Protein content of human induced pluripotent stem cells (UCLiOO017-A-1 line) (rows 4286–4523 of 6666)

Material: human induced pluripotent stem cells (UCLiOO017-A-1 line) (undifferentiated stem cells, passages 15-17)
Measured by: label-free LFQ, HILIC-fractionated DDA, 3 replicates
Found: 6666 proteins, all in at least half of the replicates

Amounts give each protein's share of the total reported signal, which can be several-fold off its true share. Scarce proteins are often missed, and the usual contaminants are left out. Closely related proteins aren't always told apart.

4286. SS18, Protein SSXT [Q15532]  20 ppm
4287. CD9, CD9 antigen [P21926]  20 ppm
4288. PALM3, Paralemmin-3 [A6NDB9]  20 ppm
4289. SBF1, Myotubularin-related protein 5 [O95248]  20 ppm
4290. WDR45B, WD repeat domain phosphoinositide-interacting protein 3 [Q5MNZ6]  20 ppm
4291. SZRD1, SUZ RNA-binding domain-containing [Q7Z422]  19 ppm
4292. ERG28, Ergosterol biosynthetic protein 28 homolog [Q9UKR5]  19 ppm
4293. NME7, Nucleoside diphosphate kinase homolog 7 [Q9Y5B8]  19 ppm
4294. ASCC1, Activating signal cointegrator 1 complex subunit 1 [Q8N9N2]  19 ppm
4295. DGKZ, Diacylglycerol kinase zeta [Q13574]  19 ppm
4296. GNAI3, Guanine nucleotide-binding protein G(i) subunit alpha-3 [P08754]  19 ppm
4297. TRAPPC2L, Trafficking protein particle complex subunit 2-like protein [Q9UL33]  19 ppm
4298. TIGAR, Fructose-2,6-bisphosphatase TIGAR [Q9NQ88]  19 ppm
4299. RAPGEF6, Rap guanine nucleotide exchange factor 6 [Q8TEU7]  19 ppm
4300. DNAJB12, DnaJ homolog subfamily B member 12 [Q9NXW2]  19 ppm
4301. OARD1, ADP-ribose glycohydrolase OARD1 [Q9Y530]  19 ppm
4302. SNX17, Sorting nexin-17 [Q15036]  19 ppm
4303. RNASEH2C, Ribonuclease H2 subunit C [Q8TDP1]  19 ppm
4304. TAX1BP1, Tax1-binding protein 1 [Q86VP1]  19 ppm
4305. ATE1, Arginyl-tRNA--protein transferase 1 [O95260]  19 ppm
4306. TSC1, Hamartin [Q92574]  19 ppm
4307. KYAT1, Kynurenine--oxoglutarate transaminase 1 [Q16773]  19 ppm
4308. HOOK3, Protein Hook homolog 3 [Q86VS8]  19 ppm
4309. ZNF280D, Zinc finger protein 280D [Q6N043]  19 ppm
4310. POLR2E, DNA-directed RNA polymerases I, II, and III subunit RPABC1 [P19388]  19 ppm
4311. MEN1, Menin [O00255]  19 ppm
4312. COG5, Conserved oligomeric Golgi complex subunit 5 [Q9UP83]  19 ppm
4313. GUSB, Beta-glucuronidase [P08236]  19 ppm
4314. GPBP1, Vasculin [Q86WP2]  19 ppm
4315. DCXR, L-xylulose reductase [Q7Z4W1]  19 ppm
4316. NCKIPSD, NCK-interacting protein with SH3 domain [Q9NZQ3]  19 ppm
4317. WDR54, WD repeat-containing protein 54 [Q9H977]  19 ppm
4318. NECTIN3, Nectin-3 [Q9NQS3]  19 ppm
4319. NDUFA12, NADH dehydrogenase [ubiquinone] 1 alpha subcomplex subunit 12 [Q9UI09]  19 ppm
4320. CHGA, Chromogranin-A [P10645]  19 ppm
4321. GOLM2, Protein GOLM2 [Q6P4E1]  19 ppm
4322. SOX13, Transcription factor SOX-13 [Q9UN79]  19 ppm
4323. DCK, Deoxycytidine kinase [P27707]  19 ppm
4324. CCN1, CCN family member 1 [O00622]  19 ppm
4325. NIT1, Deaminated glutathione amidase [Q86X76]  19 ppm
4326. PHACTR2, Phosphatase and actin regulator 2 [O75167]  19 ppm
4327. LRATD2, Protein LRATD2 [Q96KN1]  19 ppm
4328. CLCN7, H(+)/Cl(-) exchange transporter 7 [P51798]  19 ppm
4329. CHMP2A, Charged multivesicular body protein 2a [O43633]  19 ppm
4330. CTDSPL2, CTD small phosphatase-like protein 2 [Q05D32]  19 ppm
4331. TBCEL, Tubulin-specific chaperone cofactor E-like protein [Q5QJ74]  19 ppm
4332. MPG, DNA-3-methyladenine glycosylase [P29372]  19 ppm
4333. RNF213, E3 ubiquitin-protein ligase RNF213 [Q63HN8]  19 ppm
4334. HIRA, Protein HIRA [P54198]  19 ppm
4335. UBE2J1, Ubiquitin-conjugating enzyme E2 J1 [Q9Y385]  19 ppm
4336. LRIG1, Leucine-rich repeats and immunoglobulin-like domains protein 1 [Q96JA1]  19 ppm
4337. POGLUT1, Protein O-glucosyltransferase 1 [Q8NBL1]  19 ppm
4338. SNX33, Sorting nexin-33 [Q8WV41]  19 ppm
4339. BRD1, Bromodomain-containing protein 1 [O95696]  19 ppm
4340. RICTOR, Rapamycin-insensitive companion of mTOR [Q6R327]  19 ppm
4341. NPEPL1, Probable aminopeptidase NPEPL1 [Q8NDH3]  19 ppm
4342. RPP21, Ribonuclease P protein subunit p21 [Q9H633]  19 ppm
4343. TTI2, TELO2-interacting protein 2 [Q6NXR4]  19 ppm
4344. MBOAT7, Membrane-bound acylglycerophosphatidylinositol O-acyltransferase MBOAT7 [Q96N66]  19 ppm
4345. AAR2, Protein AAR2 homolog [Q9Y312]  19 ppm
4346. ISCA2, Iron-sulfur cluster assembly 2 homolog, mitochondrial [Q86U28]  19 ppm
4347. OXR1, Oxidation resistance protein 1 [Q8N573]  19 ppm
4348. ITGA7, Integrin alpha-7 [Q13683]  19 ppm
4349. LZTFL1, Leucine zipper transcription factor-like protein 1 [Q9NQ48]  19 ppm
4350. CAPN2, Calpain-2 catalytic subunit [P17655]  19 ppm
4351. DGUOK, Deoxyguanosine kinase, mitochondrial [Q16854]  19 ppm
4352. CMBL, Carboxymethylenebutenolidase homolog [Q96DG6]  19 ppm
4353. ERF, ETS domain-containing transcription factor ERF [P50548]  19 ppm
4354. USP34, Ubiquitin carboxyl-terminal hydrolase 34 [Q70CQ2]  19 ppm
4355. THADA, tRNA (32-2'-O)-methyltransferase regulator THADA [Q6YHU6]  19 ppm
4356. MRPL48, Large ribosomal subunit protein mL48 [Q96GC5]  19 ppm
4357. ZIC2, Zinc finger protein ZIC 2 [O95409]  19 ppm
4358. ALG5, Dolichyl-phosphate beta-glucosyltransferase [Q9Y673]  19 ppm
4359. DGLUCY, D-glutamate cyclase, mitochondrial [Q7Z3D6]  19 ppm
4360. KANSL1, KAT8 regulatory NSL complex subunit 1 [Q7Z3B3]  19 ppm
4361. NAT1, Arylamine N-acetyltransferase 1 [P18440]  19 ppm
4362. TMEM263, Transmembrane protein 263 [Q8WUH6]  19 ppm
4363. ME1, NADP-dependent malic enzyme [P48163]  18 ppm
4364. PCLAF, PCNA-associated factor [Q15004]  18 ppm
4365. DDX49, Probable ATP-dependent RNA helicase DDX49 [Q9Y6V7]  18 ppm
4366. MRTFB, Myocardin-related transcription factor B [Q9ULH7]  18 ppm
4367. STAT2, Signal transducer and activator of transcription 2 [P52630]  18 ppm
4368. GPALPP1, GPALPP motifs-containing protein 1 [Q8IXQ4]  18 ppm
4369. CNOT6L, CCR4-NOT transcription complex subunit 6-like [Q96LI5]  18 ppm
4370. PM20D2, Xaa-Arg dipeptidase [Q8IYS1]  18 ppm
4371. DNAAF10, Dynein axonemal assembly factor 10 [Q96MX6]  18 ppm
4372. PCGF6, Polycomb group RING finger protein 6 [Q9BYE7]  18 ppm
4373. PEAK1, Inactive tyrosine-protein kinase PEAK1 [Q9H792]  18 ppm
4374. TMEM70, Transmembrane protein 70, mitochondrial [Q9BUB7]  18 ppm
4375. RSRC2, Arginine/serine-rich coiled-coil protein 2 [Q7L4I2]  18 ppm
4376. RBM47, RNA-binding protein 47 [A0AV96]  18 ppm
4377. PLPPR3, Phospholipid phosphatase-related protein type 3 [Q6T4P5]  18 ppm
4378. TBC1D10B, TBC1 domain family member 10B [Q4KMP7]  18 ppm
4379. TAB2, TGF-beta-activated kinase 1 and MAP3K7-binding protein 2 [Q9NYJ8]  18 ppm
4380. WWC2, Protein WWC2 [Q6AWC2]  18 ppm
4381. CAP2, Adenylyl cyclase-associated protein 2 [P40123]  18 ppm
4382. TRIO, Triple functional domain protein [O75962]  18 ppm
4383. ISOC2, Isochorismatase domain-containing protein 2 [Q96AB3]  18 ppm
4384. NDUFB1, NADH dehydrogenase [ubiquinone] 1 beta subcomplex subunit 1 [O75438]  18 ppm
4385. TMEM87A, Transmembrane protein 87A [Q8NBN3]  18 ppm
4386. RFX1, MHC class II regulatory factor RFX1 [P22670]  18 ppm
4387. PDLIM4, PDZ and LIM domain protein 4 [P50479]  18 ppm
4388. FHIP2A, FHF complex subunit HOOK interacting protein 2A [Q5W0V3]  18 ppm
4389. ASF1B, Histone chaperone ASF1B [Q9NVP2]  18 ppm
4390. HMGXB4, HMG domain-containing protein 4 [Q9UGU5]  18 ppm
4391. ZFYVE21, Zinc finger FYVE domain-containing protein 21 [Q9BQ24]  18 ppm
4392. CPXM1, Probable carboxypeptidase X1 [Q96SM3]  18 ppm
4393. NSRP1, Nuclear speckle splicing regulatory protein 1 [Q9H0G5]  18 ppm
4394. LHPP, Phospholysine phosphohistidine inorganic pyrophosphate phosphatase [Q9H008]  18 ppm
4395. ZNF592, Zinc finger protein 592 [Q92610]  18 ppm
4396. CTSA, Lysosomal protective protein [P10619]  18 ppm
4397. CEP41, Centrosomal protein of 41 kDa [Q9BYV8]  18 ppm
4398. FBXO2, F-box only protein 2 [Q9UK22]  18 ppm
4399. ESS2, Splicing factor ESS-2 homolog [Q96DF8]  18 ppm
4400. POLG, DNA polymerase subunit gamma-1 [P54098]  18 ppm
4401. SDC4, Syndecan-4 [P31431]  18 ppm
4402. JADE3, Protein Jade-3 [Q92613]  18 ppm
4403. INTS11, Integrator complex subunit 11 [Q5TA45]  18 ppm
4404. TRO, Trophinin [Q12816]  18 ppm
4405. EXTL3, Exostosin-like 3 [O43909]  18 ppm
4406. CNOT11, CCR4-NOT transcription complex subunit 11 [Q9UKZ1]  18 ppm
4407. PIP5K1C, Phosphatidylinositol 4-phosphate 5-kinase type-1 gamma [O60331]  18 ppm
4408. FNDC3A, Fibronectin type-III domain-containing protein 3A [Q9Y2H6]  18 ppm
4409. TIA1, Cytotoxic granule associated RNA binding protein TIA1 [P31483]  18 ppm
4410. PPOX, Protoporphyrinogen oxidase [P50336]  18 ppm
4411. MAEA, E3 ubiquitin-protein transferase MAEA [Q7L5Y9]  18 ppm
4412. ZYG11B, Protein zyg-11 homolog B [Q9C0D3]  18 ppm
4413. STXBP4, Syntaxin-binding protein 4 [Q6ZWJ1]  18 ppm
4414. PPP4R3B, Serine/threonine-protein phosphatase 4 regulatory subunit 3B [Q5MIZ7]  18 ppm
4415. TIMM8B, Mitochondrial import inner membrane translocase subunit Tim8 B [Q9Y5J9]  18 ppm
4416. ZDHHC13, Palmitoyltransferase ZDHHC13 [Q8IUH4]  18 ppm
4417. LENG8, Leukocyte receptor cluster member 8 [Q96PV6]  18 ppm
4418. CEP55, Centrosomal protein of 55 kDa [Q53EZ4]  18 ppm
4419. R3HCC1L, Coiled-coil domain-containing protein R3HCC1L [Q7Z5L2]  18 ppm
4420. TYRO3, Tyrosine-protein kinase receptor TYRO3 [Q06418]  18 ppm
4421. PLXNB1, Plexin-B1 [O43157]  18 ppm
4422. CTTNBP2, Cortactin-binding protein 2 [Q8WZ74]  18 ppm
4423. IMPA2, Inositol monophosphatase 2 [O14732]  18 ppm
4424. SYT1, Synaptotagmin-1 [P21579]  18 ppm
4425. OFD1, Centriole and centriolar satellite protein OFD1 [O75665]  18 ppm
4426. LMBRD1, Lysosomal cobalamin transport escort protein LMBD1 [Q9NUN5]  18 ppm
4427. GSTT1, Glutathione S-transferase theta-1 [P30711]  18 ppm
4428. C5orf22, UPF0489 protein C5orf22 [Q49AR2]  18 ppm
4429. ATAD2B, ATPase family AAA domain-containing protein 2B [Q9ULI0]  18 ppm
4430. BET1, BET1 homolog [O15155]  18 ppm
4431. ALKBH7, Alpha-ketoglutarate-dependent dioxygenase alkB homolog 7, mitochondrial [Q9BT30]  18 ppm
4432. STX12, Syntaxin-12 [Q86Y82]  18 ppm
4433. GPRASP2, G-protein coupled receptor-associated sorting protein 2 [Q96D09]  18 ppm
4434. TBPL1, TATA box-binding protein-like 1 [P62380]  18 ppm
4435. GPAA1, GPI-anchor transamidase component GPAA1 [O43292]  18 ppm
4436. R3HDM1, R3H domain-containing protein 1 [Q15032]  18 ppm
4437. REPIN1, DNA-binding protein REPIN1 [Q9BWE0]  18 ppm
4438. RELA, Transcription factor p65 [Q04206]  18 ppm
4439. RAB33B, Ras-related protein Rab-33B [Q9H082]  18 ppm
4440. SLC27A4, Long-chain fatty acid transport protein 4 [Q6P1M0]  18 ppm
4441. RAB39B, Ras-related protein Rab-39B [Q96DA2]  18 ppm
4442. SMYD3, Histone-lysine N-methyltransferase SMYD3 [Q9H7B4]  18 ppm
4443. MTMR6, Phosphatidylinositol-3,5-bisphosphate 3-phosphatase MTMR6 [Q9Y217]  18 ppm
4444. LGALS3, Galectin-3 [P17931]  18 ppm
4445. SEC14L1, SEC14-like protein 1 [Q92503]  18 ppm
4446. NOS1AP, Carboxyl-terminal PDZ ligand of neuronal nitric oxide synthase protein [O75052]  18 ppm
4447. GRB10, Growth factor receptor-bound protein 10 [Q13322]  18 ppm
4448. PPP2R3A, Serine/threonine-protein phosphatase 2A regulatory subunit B'' subunit alpha [Q06190]  18 ppm
4449. MELK, Maternal embryonic leucine zipper kinase [Q14680]  18 ppm
4450. RALGAPA1, Ral GTPase-activating protein subunit alpha-1 [Q6GYQ0]  18 ppm
4451. ZNF48, Zinc finger protein 48 [Q96MX3]  17 ppm
4452. BRCA1, Breast cancer type 1 susceptibility protein [P38398]  17 ppm
4453. CDKN2AIPNL, CDKN2AIP N-terminal-like protein [Q96HQ2]  17 ppm
4454. PHKA2, Phosphorylase b kinase regulatory subunit alpha, liver isoform [P46019]  17 ppm
4455. GLTP, Glycolipid transfer protein [Q9NZD2]  17 ppm
4456. LRRC57, Leucine-rich repeat-containing protein 57 [Q8N9N7]  17 ppm
4457. PBX1, Pre-B-cell leukemia transcription factor 1 [P40424]  17 ppm
4458. TMEM59, Transmembrane protein 59 [Q9BXS4]  17 ppm
4459. AKAP10, A-kinase anchor protein 10, mitochondrial [O43572]  17 ppm
4460. HIF1AN, Hypoxia-inducible factor 1-alpha inhibitor [Q9NWT6]  17 ppm
4461. RSRC1, Serine/Arginine-related protein 53 [Q96IZ7]  17 ppm
4462. ZFYVE16, Zinc finger FYVE domain-containing protein 16 [Q7Z3T8]  17 ppm
4463. VANGL2, Vang-like protein 2 [Q9ULK5]  17 ppm
4464. VLDLR, Very low-density lipoprotein receptor [P98155]  17 ppm
4465. TMED8, Protein TMED8 [Q6PL24]  17 ppm
4466. GABPA, GA-binding protein alpha chain [Q06546]  17 ppm
4467. ZNF423, Zinc finger protein 423 [Q2M1K9]  17 ppm
4468. SAV1, Protein salvador homolog 1 [Q9H4B6]  17 ppm
4469. RASA3, Ras GTPase-activating protein 3 [Q14644]  17 ppm
4470. SLAIN1, SLAIN motif-containing protein 1 [Q8ND83]  17 ppm
4471. KCTD14, BTB/POZ domain-containing protein KCTD14 [Q9BQ13]  17 ppm
4472. COA6, Cytochrome c oxidase assembly factor 6 homolog [Q5JTJ3]  17 ppm
4473. DERPC, Decreased expression in renal and prostate cancer protein [P0CG12]  17 ppm
4474. PRKAG1, 5'-AMP-activated protein kinase subunit gamma-1 [P54619]  17 ppm
4475. RBMX2, RNA-binding motif protein, X-linked 2 [Q9Y388]  17 ppm
4476. ZC2HC1A, Zinc finger C2HC domain-containing protein 1A [Q96GY0]  17 ppm
4477. FRG1, Protein FRG1 [Q14331]  17 ppm
4478. CDK7, Cyclin-dependent kinase 7 [P50613]  17 ppm
4479. HSD11B2, 11-beta-hydroxysteroid dehydrogenase type 2 [P80365]  17 ppm
4480. HSPA4L, Heat shock 70 kDa protein 4L [O95757]  17 ppm
4481. TMF1, TATA element modulatory factor [P82094]  17 ppm
4482. ADCY2, Adenylate cyclase type 2 [Q08462]  17 ppm
4483. SEC62, Translocation protein SEC62 [Q99442]  17 ppm
4484. PRMT9, Protein arginine N-methyltransferase 9 [Q6P2P2]  17 ppm
4485. BST2, Bone marrow stromal antigen 2 [Q10589]  17 ppm
4486. ATPAF1, ATP synthase mitochondrial F1 complex assembly factor 1 [Q5TC12]  17 ppm
4487. ACOX3, Peroxisomal acyl-coenzyme A oxidase 3 [O15254]  17 ppm
4488. CSNK1D, Casein kinase I isoform delta [P48730]  17 ppm
4489. SLC27A3, Long-chain fatty acid transport protein 3 [Q5K4L6]  17 ppm
4490. RPP38, Ribonuclease P protein subunit p38 [P78345]  17 ppm
4491. FBXO30, F-box only protein 30 [Q8TB52]  17 ppm
4492. VWA1, von Willebrand factor A domain-containing protein 1 [Q6PCB0]  17 ppm
4493. SNCG, Gamma-synuclein [O76070]  17 ppm
4494. NFKB2, Nuclear factor NF-kappa-B p100 subunit [Q00653]  17 ppm
4495. PDP1, [Pyruvate dehydrogenase [acetyl-transferring]]-phosphatase 1, mitochondrial [Q9P0J1]  17 ppm
4496. HTATIP2, Protein HTATIP2 [Q9BUP3]  17 ppm
4497. TSC22D1, TSC22 domain family protein 1 [Q15714]  17 ppm
4498. DIAPH2, Protein diaphanous homolog 2 [O60879]  17 ppm
4499. GDE1, Glycerophosphodiester phosphodiesterase 1 [Q9NZC3]  17 ppm
4500. NUDT12, NAD-capped RNA hydrolase NUDT12 [Q9BQG2]  17 ppm
4501. GAN, Gigaxonin [Q9H2C0]  17 ppm
4502. CD59, CD59 glycoprotein [P13987]  17 ppm
4503. SELENOK, Selenoprotein K [Q9Y6D0]  17 ppm
4504. TUT1, Speckle targeted PIP5K1A-regulated poly(A) polymerase [Q9H6E5]  17 ppm
4505. NISCH, Nischarin [Q9Y2I1]  17 ppm
4506. ATP11C, Phospholipid-transporting ATPase IG [Q8NB49]  17 ppm
4507. SEPTIN3, Neuronal-specific septin-3 [Q9UH03]  17 ppm
4508. LRRC42, Leucine-rich repeat-containing protein 42 [Q9Y546]  17 ppm
4509. FUNDC2, FUN14 domain-containing protein 2 [Q9BWH2]  17 ppm
4510. HECTD3, E3 ubiquitin-protein ligase HECTD3 [Q5T447]  17 ppm
4511. FIBP, Acidic fibroblast growth factor intracellular-binding protein [O43427]  17 ppm
4512. FAM114A2, Protein FAM114A2 [Q9NRY5]  17 ppm
4513. CDK5RAP3, CDK5 regulatory subunit-associated protein 3 [Q96JB5]  17 ppm
4514. GNAI1, Guanine nucleotide-binding protein G(i) subunit alpha-1 [P63096]  17 ppm
4515. KANSL3, KAT8 regulatory NSL complex subunit 3 [Q9P2N6]  17 ppm
4516. HIP1R, Huntingtin-interacting protein 1-related protein [O75146]  17 ppm
4517. NCS1, Neuronal calcium sensor 1 [P62166]  17 ppm
4518. PIAS4, E3 SUMO-protein ligase PIAS4 [Q8N2W9]  17 ppm
4519. CCNT1, Cyclin-T1 [O60563]  17 ppm
4520. IRS2, Insulin receptor substrate 2 [Q9Y4H2]  17 ppm
4521. AP2S1, AP-2 complex subunit sigma [P53680]  17 ppm
4522. MRTFA, Myocardin-related transcription factor A [Q969V6]  17 ppm
4523. MMP2, 72 kDa type IV collagenase [P08253]  17 ppm